# PDZ domain-containing protein GIPC1 (GIPC1), Homo sapiens (entries 1 to 259 of 779)

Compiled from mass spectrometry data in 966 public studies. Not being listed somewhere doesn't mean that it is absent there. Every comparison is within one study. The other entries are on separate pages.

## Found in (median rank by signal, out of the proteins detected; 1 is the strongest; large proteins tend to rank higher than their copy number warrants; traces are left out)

- type 1 skeletal muscle fibers — no. 140 of 1900 (1 study)
- DKFZ-BT66 cells — no. 240 of 5700 (1 study)
- skin organoid epidermis — no. 550 of 7100 (1 study)
- BxPC-3 cells — no. 390 of 3300 (3 studies, 390 to 1100)
- type 2 skeletal muscle fibers — no. 310 of 1900 (1 study)
- SK-MEL-28 cells — no. 750 of 11000 (1 study)
- 1321N1 cells — no. 770 of 11000 (1 study)
- anterior lens capsule — no. 600 of 5500 (1 study)
- Panc 10.05 cells — no. 650 of 5500 (1 study)
- bronchial epithelial cells (Homo sapiens with Severe acute respiratory syndrome coronavirus 2) — no. 670 of 5400 (1 study)
- bronchial epithelial cells (Homo sapiens with Severe acute respiratory syndrome-related coronavirus) — no. 690 of 5400 (1 study)
- IMR-90 cells — no. 850 of 7500 (1 study)
- bronchial epithelial cells — no. 770 of 5500 (1 study)
- organotypic epidermis — no. 870 of 6700 (1 study)
- luminal progenitor cells — no. 820 of 5800 (1 study)
- limbal epithelial stem cells — no. 690 of 4100 (1 study)
- OE19 cells — no. 620 of 3200 (1 study)
- Flp-In 293 cells — no. 960 of 7700 (1 study)
- SQ20B cells — no. 660 of 3200 (1 study)
- LPS141 cells — no. 980 of 6600 (1 study)
- intestinal epithelial cell monolayers — no. 970 of 5500 (1 study)
- JSQ-3 cells — no. 760 of 3300 (1 study)
- SCC61 cells — no. 780 of 3300 (1 study)
- colon goblet cells — no. 1100 of 6800 (1 study)
- pancreatic cancer cells — no. 1200 of 7000 (2 studies, 780 to 1600)
- K029A cells — no. 1100 of 6600 (1 study)
- SCaBER cells — no. 1000 of 5400 (1 study)
- glioblastoma stem cells — no. 830 of 3400 (1 study)
- MDA-MB-468 cells — no. 1100 of 6200 (4 studies, 1000 to 1400)
- LX-2 cells — no. 1200 of 7300 (2 studies, 1000 to 1400)
- esophagus — no. 750 of 2800 (6 studies, 590 to 2200)
- cultured breast cell line — no. 1200 of 6900 (1 study)
- aortic smooth muscle cells — no. 1100 of 5300 (1 study)
- AGS cells — no. 1100 of 5300 (3 studies, 850 to 1100)
- LM3 cells — no. 1100 of 5300 (1 study)
- pancreatic stellate cells — no. 1000 of 4200 (1 study)
- MNT-1 cells — no. 1200 of 5800 (2 studies, 900 to 1500)
- jejunal enteroids — no. 1300 of 6700 (1 study)
- DKFZ-BT40 cells — no. 1200 of 5600 (1 study)
- ABC-1 cells — no. 960 of 3300 (1 study)
- hTERT RPE-1 cells — no. 1400 of 7100 (3 studies, 1400 to 1500)
- HK-2 cells — no. 1100 of 4600 (2 studies, 970 to 1300)
- low-grade serous ovarian carcinoma cell lines — no. 1300 of 5500 (1 study)
- SKOV3-IP1 cells — no. 1400 of 6300 (1 study)
- exocrine pancreas parenchyma — no. 1300 of 5900 (1 study)
- RCC4 cells — no. 1400 of 6300 (1 study)
- endothelial cells — no. 1100 of 4300 (1 study)
- HMEC-1 cells — no. 1000 of 3300 (1 study)
- ocular surface — no. 700 of 1600 (1 study)
- lentoid bodies — no. 1600 of 8700 (1 study)
- head and neck squamous cell carcinoma tumor — no. 1700 of 9200 (1 study)
- A549-ACE2 cells (Homo sapiens with Severe acute respiratory syndrome-related coronavirus) — no. 1300 of 5700 (1 study)
- BEAS-2B cells — no. 1300 of 5100 (2 studies, 1100 to 1500)
- RERF-LC-KJ cells — no. 1000 of 3300 (1 study)
- DU145 cells — no. 1400 of 6200 (2 studies, 1200 to 1600)
- A431 cells — no. 1400 of 6200 (4 studies, 1300 to 1800)
- SK-MEL-2 cells — no. 1500 of 6600 (1 study)
- SNU-423 cells — no. 1500 of 6600 (1 study)
- HaCaT cells — no. 1100 of 3900 (7 studies, 900 to 1800)
- hepatic stellate cells — no. 1400 of 6400 (1 study)
- SCC13 cells — no. 1200 of 4400 (1 study)
- mammary epithelial and breast cancer cell lines — no. 1200 of 4300 (1 study)
- Huh7 cells — no. 1600 of 7600 (7 studies, 1000 to 3900)
- Ewing sarcoma cells — no. 1600 of 7300 (1 study)
- MIA PaCa-2 cells — no. 1400 of 6100 (9 studies, middle half 1300 to 2100)
- esophageal epithelium — no. 920 of 2500 (1 study)
- BT-20 cells — no. 1400 of 6000 (2 studies, 1300 to 1600)
- LM2 cells — no. 1600 of 7400 (1 study)
- MCF-7 cells — no. 1300 of 4600 (32 studies, middle half 1100 to 1600)
- RPTEC/TERT1 cells — no. 1200 of 4000 (1 study)
- MFM223 and MDA-MB-231 cells — no. 1600 of 6900 (1 study)
- A375R cells — no. 1500 of 5600 (1 study)
- BT-474 cells — no. 1500 of 5800 (4 studies, 800 to 1500)
- EA.hy926 cells — no. 1700 of 7900 (2 studies, 1600 to 1900)
- U251 cells — no. 1400 of 5400 (3 studies, 1300 to 2200)
- SK-MEL-147 cells — no. 1700 of 8000 (1 study)
- amniotic fluid cells — no. 920 of 2200 (2 studies, 200 to 1600)
- low-grade serous ovarian cancer cells — no. 1100 of 3400 (1 study)
- enteroids — no. 1600 of 6300 (1 study)
- OVSAHO cells — no. 1400 of 5000 (1 study)
- HFF-1 cells (Homo sapiens with Monkeypox virus) — no. 1100 of 3000 (1 study)
- PC-3 cells — no. 1400 of 5200 (9 studies, middle half 1300 to 1600)
- PNT1A cells — no. 1500 of 5300 (1 study)
- SK-OV-3 cells — no. 1400 of 4800 (3 studies, 1300 to 1600)
- ARPE-19 cells — no. 1600 of 6600 (2 studies, 1500 to 1700)
- SK-BR-3 cells — no. 1500 of 5600 (3 studies, 1100 to 1800)
- HCA2 fibroblasts — no. 900 of 2000 (1 study)
- N/TERT keratinocytes — no. 1400 of 4700 (1 study)
- A431/CCKBR cells — no. 1200 of 3500 (1 study)
- urothelial tumor cells — no. 1200 of 3700 (1 study)
- MD55A3 cells — no. 1800 of 7700 (1 study)
- BJ-5ta cells — no. 1600 of 6400 (1 study)
- U2OS cells — no. 1600 of 6400 (15 studies, middle half 1500 to 2000)
- iPSC-derived astrocytes — no. 1700 of 6800 (4 studies, 800 to 2800)
- ileal surface epithelium — no. 670 of 1100 (1 study)
- epidermis of skin equivalent — no. 1300 of 3700 (1 study)
- NCI-H929 cells — no. 1900 of 8500 (1 study)
- cardiac fibroblasts — no. 1300 of 3900 (1 study)
- AC16 cells — no. 1700 of 6500 (2 studies)
- liver sinusoidal endothelial cells — no. 1700 of 6800 (1 study)
- NCI-H292 cells — no. 1600 of 6000 (1 study)
- SK-MEL-239 cells — no. 1400 of 4700 (1 study)
- MCF7-TR cells — no. 750 of 1300 (1 study)
- HCCLM3 cells — no. 1600 of 5800 (1 study)
- HBEC3-KT cells — no. 1400 of 4600 (1 study)
- IGROV1 cells — no. 1500 of 5200 (1 study)
- RKO cells — no. 1600 of 5600 (8 studies, middle half 1300 to 2200)
- AC16 cells (Homo sapiens with Severe acute respiratory syndrome coronavirus 2) — no. 1400 of 4400 (1 study)
- ERα-CALUX cells — no. 1500 of 4700 (1 study)
- SaOS-2 cells — no. 1800 of 7000 (1 study)
- HCC1937 cells — no. 1400 of 4100 (1 study)
- microglia — no. 1800 of 7200 (1 study)
- neural stem cell spheroids — no. 1100 of 2600 (1 study)
- Hs 578T cells — no. 1600 of 5600 (2 studies)
- urothelial cells (Homo sapiens with BK polyomavirus) — no. 1900 of 7500 (1 study)
- dermal fibroblasts — no. 1600 of 5700 (9 studies, middle half 1500 to 1900)
- tear fluid and conjunctival cells — no. 710 of 1100 (1 study)
- HK-2 cells (Homo sapiens with Severe acute respiratory syndrome coronavirus 2) — no. 1400 of 4300 (1 study)
- MRC-5 cells (Homo sapiens with Simian adenovirus Y25 with Severe acute respiratory syndrome coronavirus 2) — no. 1700 of 5900 (1 study)
- WI-38 cells — no. 1100 of 2500 (1 study)
- OKF6/TERT1 cells — no. 1400 of 4100 (1 study)
- keratinocytes — no. 1400 of 4100 (6 studies, 960 to 1900)
- HaCaT cells (Homo sapiens with Human alphaherpesvirus 1) — no. 1600 of 5800 (1 study)
- U-87 MG cells — no. 1600 of 5200 (4 studies, 1400 to 1700)
- rectal cancer — no. 1400 of 4000 (1 study)
- OE33 cells — no. 1500 of 4600 (2 studies, 700 to 2300)
- iPSC-derived cortical neurons — no. 1600 of 5500 (2 studies, 1100 to 2100)
- fibroblasts — no. 1800 of 6800 (5 studies, 1600 to 2900)
- urothelial cells — no. 1900 of 7500 (1 study)
- induced hepatocytes — no. 1700 of 5900 (1 study)
- LS180 cells — no. 2300 of 11000 (1 study)
- Panc-1 cells — no. 1800 of 6200 (6 studies, 1400 to 2600)
- RT-112 cells — no. 1100 of 2600 (2 studies, 1100 to 1200)
- SU.86.86 cells — no. 2000 of 7900 (1 study)
- placenta barrier model — no. 1900 of 7000 (1 study)
- MDA-MB-231 cells — no. 1500 of 4700 (32 studies, middle half 1400 to 1800)
- VM-Cub-1 cells — no. 1100 of 2400 (1 study)
- HPNE cells — no. 1600 of 4900 (1 study)
- MelJuSo cells — no. 1600 of 5000 (2 studies, 1300 to 1900)
- GAMG cells — no. 1900 of 7000 (2 studies, 1700 to 2100)
- alveolar type 2 epithelial cells — no. 1200 of 2600 (1 study)
- trophoblast stem cells — no. 1600 of 5200 (2 studies, 1100 to 2100)
- 1BR3-hTERT cells — no. 2000 of 7400 (1 study)
- HFF-1 cells — no. 1600 of 4700 (4 studies, 1300 to 2100)
- bronchoalveolar lavage fluid — no. 1500 of 4600 (1 study)
- SNU-C5 cells (Homo sapiens with Escherichia coli) — no. 2200 of 9100 (1 study)
- tear fluid — no. 1200 of 2700 (6 studies, 880 to 1500)
- A549 cells (Homo sapiens with Severe acute respiratory syndrome coronavirus 2) — no. 1500 of 4100 (4 studies, 1400 to 2500)
- A375 cells — no. 1800 of 5900 (14 studies, middle half 1300 to 1900)
- stratum corneum — no. 1400 of 3500 (1 study)
- KM12SM cells — no. 1900 of 6700 (1 study)
- ovarian tumor — no. 2000 of 7300 (3 studies, 1900 to 2200)
- Calu-3 cells (Homo sapiens with Severe acute respiratory syndrome coronavirus 2) — no. 2000 of 7400 (4 studies, 620 to 3100)
- A549 cells (Homo sapiens with Simian adenovirus Y25 with Severe acute respiratory syndrome coronavirus 2) — no. 1900 of 6400 (1 study)
- kidney tubular epithelial cells — no. 2200 of 9200 (1 study)
- epidermal keratinocytes — no. 1400 of 3400 (2 studies, 1100 to 1600)
- 92-1 cells — no. 1300 of 2900 (1 study)
- KYSE-270 cells — no. 2100 of 8300 (1 study)
- OECM-1 cells — no. 1900 of 6700 (1 study)
- podocytes — no. 1200 of 2700 (2 studies, 910 to 1500)
- EGI-1 cells — no. 1800 of 5800 (1 study)
- OMM2.3 cells — no. 1400 of 3300 (1 study)
- oral squamous cell carcinoma — no. 1600 of 4600 (1 study)
- dermal lymphatic endothelial cells — no. 1600 of 4600 (1 study)
- MRC-5 cells — no. 1600 of 4700 (2 studies)
- NT2 cells — no. 1900 of 6100 (2 studies, 1300 to 2400)
- MDA-MB-231-LM2 cells — no. 1800 of 5600 (1 study)
- A549-ACE2 cells — no. 1800 of 5700 (3 studies, 1300 to 2100)
- SNU-C5 cells — no. 2100 of 8000 (1 study)
- T-REx-293 cells — no. 2000 of 7100 (2 studies, 1600 to 2400)
- MEL202 R625G-DEG cells — no. 2100 of 7900 (1 study)
- T24 cells — no. 1800 of 5700 (3 studies, 1700 to 2800)
- A549 cells — no. 1900 of 6300 (26 studies, middle half 1700 to 2800)
- MO3.13 cells — no. 1100 of 2000 (3 studies, 860 to 1500)
- olfactory neuroepithelial cells — no. 1300 of 2900 (1 study)
- LN-229 cells — no. 1300 of 2900 (1 study)
- GSC456 glioblastoma stem cells — no. 2000 of 7000 (1 study)
- RPE1 cells — no. 1500 of 3800 (4 studies, 1100 to 1900)
- CaOV3 cells — no. 1700 of 5000 (1 study)
- OVCAR-8 cells — no. 1600 of 4100 (2 studies, 1400 to 1700)
- bladder cancer cell lines — no. 1700 of 4900 (1 study)
- HT-1080 cells — no. 1700 of 5000 (5 studies, 1500 to 2100)
- SW1990 cells — no. 2100 of 7000 (1 study)
- HPAF-II cells — no. 1500 of 3800 (2 studies, 1500 to 1600)
- Capan-2 cells — no. 1500 of 3700 (2 studies, 1300 to 1800)
- NB1 cells — no. 2300 of 8300 (2 studies, 1800 to 2800)
- iPSC-derived astrocytes (Homo sapiens with JC polyomavirus) — no. 2200 of 7600 (1 study)
- osteoblasts — no. 2100 of 7100 (1 study)
- H1299 cells — no. 2100 of 7300 (3 studies, 1600 to 2700)
- epidermis — no. 1200 of 2200 (2 studies, 650 to 1700)
- cholangiocytes — no. 2200 of 7500 (1 study)
- gastric cancer cell lines — no. 2200 of 7500 (1 study)
- colorectal tumor — no. 2000 of 6100 (3 studies, 1800 to 2800)
- MCF10A cells — no. 1900 of 5600 (9 studies, middle half 1500 to 2100)
- perirhinal cortex — no. 1800 of 4900 (1 study)
- JJN-3 cells — no. 2300 of 8400 (1 study)
- HPDE cells — no. 1300 of 2500 (1 study)
- SW480 cells — no. 2100 of 6700 (8 studies, middle half 1600 to 2500)
- iPSC-derived midbrain progenitor cells — no. 2100 of 6700 (1 study)
- A549 cells (Homo sapiens with Influenza A virus) — no. 2100 of 7100 (4 studies, 530 to 2900)
- MDA-MB-435 cells — no. 1100 of 2000 (1 study)
- UM-UC-3 cells — no. 1600 of 4100 (2 studies, 1500 to 1800)
- blood outgrowth endothelial cells — no. 2300 of 8300 (1 study)
- HFE145 cells — no. 1300 of 2400 (1 study)
- PL45 cells — no. 1300 of 2500 (1 study)
- OCI-Ly1 cells — no. 2300 of 7900 (1 study)
- KM12C cells — no. 2100 of 6800 (1 study)
- colon organoids — no. 1900 of 5400 (2 studies)
- sensorimotor cortex — no. 1500 of 3200 (1 study)
- HCT116 cells — no. 2000 of 5800 (27 studies, middle half 1700 to 2200)
- HEK293 cells — no. 2000 of 5900 (42 studies, middle half 1700 to 2200)
- NCI-H1975 cells — no. 1900 of 5500 (2 studies, 1400 to 2400)
- lung tumor — no. 2100 of 6600 (3 studies, 310 to 2900)
- MDA-MB-415 cells — no. 1700 of 4000 (1 study)
- A549-ACE2 cells (Homo sapiens with Severe acute respiratory syndrome coronavirus 2) — no. 2000 of 5700 (3 studies, 1200 to 2100)
- PC-3 and PC-3M cells — no. 1300 of 2600 (1 study)
- A1847 cells — no. 1700 of 4400 (1 study)
- SK-N-SH cells (Homo sapiens with Severe acute respiratory syndrome coronavirus 2) — no. 1800 of 4600 (1 study)
- epithelium overlying fibroblastic foci — no. 1300 of 2500 (1 study)
- HUVEC — no. 2100 of 6300 (6 studies, 880 to 3000)
- cardiac endothelial cells — no. 2400 of 8400 (1 study)
- DLD-1 cells — no. 1600 of 3800 (9 studies, middle half 1200 to 2100)
- skin fibroblasts — no. 1700 of 4300 (8 studies, middle half 1700 to 1800)
- colon cancer cells — no. 2100 of 6100 (1 study)
- kidney endothelial cells — no. 2500 of 8500 (1 study)
- Hep3B2.1-7 cells — no. 2200 of 6600 (1 study)
- glioma stem cells — no. 2200 of 7000 (3 studies, 1400 to 2300)
- meibomian gland carcinoma cells — no. 1600 of 3800 (1 study)
- bone marrow mesenchymal stem cells — no. 1700 of 4000 (3 studies, 950 to 2400)
- H1688 cells — no. 1300 of 2200 (1 study)
- COR-L24 cells — no. 2500 of 8500 (1 study)
- mesenchymal stem cells — no. 2000 of 5400 (2 studies, 1400 to 2500)
- middle temporal gyrus — no. 1500 of 3200 (1 study)
- colorectal cancer organoids — no. 2100 of 6300 (2 studies, 1800 to 2500)
- lung endothelial cells — no. 2500 of 8500 (1 study)
- trophectoderm-like cells — no. 2500 of 8600 (1 study)
- pancreatic duct-like organoids — no. 1900 of 5200 (2 studies, 1800 to 2100)
- HEK293T cells — no. 2000 of 5600 (40 studies, middle half 1600 to 2200)
- colon mucosa — no. 1800 of 4200 (3 studies, 1300 to 2000)
- A549 cells (Homo sapiens with Human adenovirus C serotype 5) — no. 2000 of 5600 (1 study)
- H1975 cells — no. 1500 of 3000 (1 study)
- myoblasts — no. 1600 of 3400 (1 study)
- A-498 cells — no. 2400 of 7400 (1 study)
- Flp-In T-REx 293 cells — no. 2500 of 8300 (1 study)
- A2780 cells — no. 2400 of 7300 (3 studies, 1900 to 2900)
- liver endothelial cells — no. 2500 of 8400 (1 study)
- trophectoderm stem cells — no. 1500 of 3000 (1 study)
- 2-cell embryo — no. 2200 of 6100 (1 study)
- Merkel cell carcinoma xenograft tumor (Homo sapiens with Mus musculus) — no. 2900 of 11000 (1 study)
- BLM cells — no. 2400 of 7700 (1 study)
- LS174T cells — no. 1900 of 4700 (2 studies, 1800 to 2000)
- AsPC-1 cells — no. 2000 of 5300 (2 studies, 1900 to 2200)
- honeycomb cyst airway — no. 1700 of 3500 (1 study)
- fibroblasts (Homo sapiens with Murine respirovirus) — no. 2400 of 7300 (1 study)
- 451Lu cells — no. 1800 of 4000 (1 study)
- 786-O cells — no. 1300 of 2200 (1 study)
- synovial fibroblasts — no. 1800 of 4100 (2 studies, 1400 to 2200)
- HAP1 cells — no. 2400 of 7100 (10 studies, middle half 1900 to 2600)
- QBI-293 cells — no. 2400 of 7000 (1 study)